**BT_3985, Lipoprotein in Bacteroides thetaiotaomicron**

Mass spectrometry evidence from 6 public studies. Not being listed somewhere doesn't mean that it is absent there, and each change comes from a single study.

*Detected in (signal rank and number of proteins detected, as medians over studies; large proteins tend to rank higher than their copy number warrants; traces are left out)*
- cultured cells (Bacteroides thetaiotaomicron with Agathobacter rectalis)	no. 750 of 2000 (1 study)
- cultured cells	no. 1000 of 2000 (3 studies, 780 to 1100)

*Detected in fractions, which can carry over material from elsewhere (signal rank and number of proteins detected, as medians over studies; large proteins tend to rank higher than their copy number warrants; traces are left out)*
- cultured cells, outer membrane vesicles	no. 98 of 760 (1 study)
- cultured cells, membranes	no. 460 of 3200 (1 study)

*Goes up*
- Bacteroides thetaiotaomicron VPI-5482 cultures in minimal medium; egg-white protein vs glucose as sole carbon source: 150× (n=3)
- Bacteroides thetaiotaomicron VPI-5482 cultures in minimal medium; mucin vs glucose as sole carbon source: 33× (n=3)
- Bacteroides thetaiotaomicron VPI-5482 cultures in minimal medium; soy protein vs glucose as sole carbon source: 160× (n=3)
- Bacteroides thetaiotaomicron VPI-5482 cultures in minimal medium; yeast protein vs glucose as sole carbon source: 31× (n=3)
- Bacteroides thetaiotaomicron VPI-5482 cultures in minimal medium; egg-white protein vs yeast protein as sole carbon source: 3.8× (n=4)
- Bacteroides thetaiotaomicron grown anaerobically in mGAM medium; co-culture with Agathobacter rectalis vs mono-culture: 2× (n=4)

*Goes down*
- outer membrane vesicles from cultures of Bacteroides thetaiotaomicron VPI-5482; glucose-6-phosphate dehydrogenase (BT1221) deletion vs wild type: 2.4× (n=5)
- whole cells of Bacteroides thetaiotaomicron VPI-5482; BT1221 (G6PDH) deletion vs wild type: 1.6× (n=6)